**GPL1 (GLABROUS1 enhancer-binding protein-like 1), Arabidopsis thaliana**

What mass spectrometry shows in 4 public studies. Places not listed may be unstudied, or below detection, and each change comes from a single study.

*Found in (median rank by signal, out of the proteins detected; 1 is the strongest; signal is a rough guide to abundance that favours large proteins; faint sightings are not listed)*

• root; no. 3500 of 7100 (2 studies, 2200 to 4800)
• seed; no. 5400 of 7800 (1 study)

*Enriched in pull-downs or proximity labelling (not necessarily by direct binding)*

• histone H2B-TurboID pull-down vs nuclear TurboID-YFP control — biotin-labelled streptavidin pull-downs from transgenic Arabidopsis thaliana seedlings expressing nuclear TurboID-YFP — 22× (n=3)